Cryptococcus neoformans CNAG_07660 – Pyruvate dehydrogenase E1 component subunit alpha

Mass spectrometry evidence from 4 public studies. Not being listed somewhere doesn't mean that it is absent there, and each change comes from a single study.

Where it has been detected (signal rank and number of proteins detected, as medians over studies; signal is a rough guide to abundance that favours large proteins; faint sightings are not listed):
• cultured cells; no. 220 of 2700 (3 studies, 160 to 260)

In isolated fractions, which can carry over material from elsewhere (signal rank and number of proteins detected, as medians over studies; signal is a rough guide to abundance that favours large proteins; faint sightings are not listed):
• cultured cells, cytoplasm; no. 220 of 820 (1 study)

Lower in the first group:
• DMEM at 37°C and 5% CO2 vs YPD at 30°C, wild type, in Cryptococcus neoformans KN99 cells: 2-fold (n=4)